**Mtarc1 (Mitochondrial amidoxime reducing component 1), Rattus norvegicus**

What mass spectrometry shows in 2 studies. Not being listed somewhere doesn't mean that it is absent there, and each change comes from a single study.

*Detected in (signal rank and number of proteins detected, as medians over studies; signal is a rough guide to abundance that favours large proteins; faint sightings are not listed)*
kidney tubules	no. 1900 of 5900 (1 study)
glomerulus	no. 3700 of 6200 (1 study)

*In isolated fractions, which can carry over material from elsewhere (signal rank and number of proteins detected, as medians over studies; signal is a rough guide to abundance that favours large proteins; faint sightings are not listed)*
liver, microsomes	no. 280 of 5400 (1 study)